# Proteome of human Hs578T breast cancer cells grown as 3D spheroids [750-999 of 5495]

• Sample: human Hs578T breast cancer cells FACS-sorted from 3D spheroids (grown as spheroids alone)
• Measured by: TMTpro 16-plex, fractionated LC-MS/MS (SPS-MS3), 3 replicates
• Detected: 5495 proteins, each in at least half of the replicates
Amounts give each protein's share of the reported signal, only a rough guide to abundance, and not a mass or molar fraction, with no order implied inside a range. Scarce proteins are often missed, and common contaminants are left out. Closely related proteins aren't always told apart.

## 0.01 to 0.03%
• ACAT2
• ADGRE5
• ADNP
• AKAP8L
• AKR1B1
• AKR7A2
• APEH
• API5
• ARFGAP3
• ARHGAP35
• ARPC5
• ATXN10
• BOP1
• BPGM
• BUB3
• CAB39
• CARS2
• CCAR1
• CCDC88A
• CCDC93
• CD2AP
• CDC42BPB
• CDK11B
• CELF1
• CENPF
• CEP170
• CMTR1
• CNDP2
• CNN2
• COL5A1
• COPS5
• COPZ1
• CORO1C
• CPNE1
• CRKL
• CRNKL1
• CTH
• CTSB
• CTTNBP2NL
• CUL5
• CYRIB
• DBNL
• DDX19A
• DDX27
• DDX42
• DHX8
• DLG1
• DNAJB1
• DNAJB4
• DNAJC3
• DNPEP
• DOCK5
• DSTN
• ECHS1
• ECPAS
• EDC4
• EHBP1L1
• EHD4
• EIF2B1
• EIF3H
• EIF3M
• EIF4G3
• ELAC2
• ELMO2
• ESYT1
• ETF1
• EWSR1
• EXOC7
• FAM91A1
• FARSA
• FDPS
• FKBP15
• FLII
• FTSJ3
• FXR2
• GAPDHS
• GBF1
• GCC2
• GGH
• GLS
• GNL3
• GRHPR
• GRIPAP1
• GSTK1
• H2AC6
• H2AJ
• HDGFL2
• HEBP1
• HLA-A
• HMGCS1
• HTRA2
• IDH3A
• ITSN2
• KANK2
• KCTD12
• KHDRBS1
• KIAA1217
• KIF11
• KIF13B
• KLC4
• LONP1
• LRRC40
• LRRC47
• MACROH2A1
• MAD1L1
• MAGED2
• MAP1LC3B2
• MAPK14
• MDC1
• MMUT
• MRE11
• MRPL38
• MSH6
• MTMR2
• MTREX
• MYDGF
• MYO1B
• NAA10
• NAE1
• NAP1L4
• NBN
• NCAPD2
• NCOR2
• NDRG1
• NFKB1
• NLN
• NPLOC4
• NSFL1C
• NT5C2
• NT5E
• NUDCD3
• NUP133
• NUP155
• NUP214
• NUP43
• NUP54
• NXF1
• OSBP
• PAIP1
• PAPSS1
• PC
• PDE1C
• PDIA5
• PDLIM1
• PDXDC1
• PFKL
• PFKM
• PHB1
• PICALM
• PLAA
• PLCG1
• PNN
• POFUT1
• POLR2B
• POSTN
• PPA2
• PPAT
• PPCS
• PPID
• PPM1A
• PPM1G
• PPP1R7
• PREP
• PRIM2
• PRKAR1A
• PRKAR2A
• PRPF31
• PRRC2C
• PSMA5
• PSMA6
• PSMC4
• PSMD7
• PSMD8
• PSME1
• PSPC1
• PUS7
• RAB14
• RAB3GAP2
• RAB6A
• RAN
• RANBP3
• RAVER1
• RB1
• RBBP4
• RBBP7
• RBM6
• RBMXL1
• RMDN1
• RPAP3
• RPL10
• RPL18A
• RPL26
• RPL30
• RPL34
• RPL8
• RPS12
• RPS14
• RPS17
• RPS18
• RPS24
• RPS25
• RRM1
• RSF1
• RSU1
• SART1
• SCFD1
• SEPTIN8
• SERBP1
• SERPINB1
• SETD7
• SF3A2
• SH3BGRL3
• SMARCA4
• SMARCC1
• SMU1
• SNRPD2
• SNRPD3
• SNX12
• SNX5
• SORBS2
• SORBS3
• SRP54
• SRP68
• SRSF2
• STK24
• STRN
• SVIL
• SYAP1
• TBC1D15
• THUMPD3
• TIAL1
• TPI1
• UBE2I
• UBE2L3
• UBE2N
• UBE2V1
• UCHL5
• UFC1
• UFD1
• USP47
• USP9X
• UTP14A
• VPS13C
• VPS26A
• VPS35
• WDR12
• XPNPEP1
• YTHDF3
• YWHAQ
• ZC3HAV1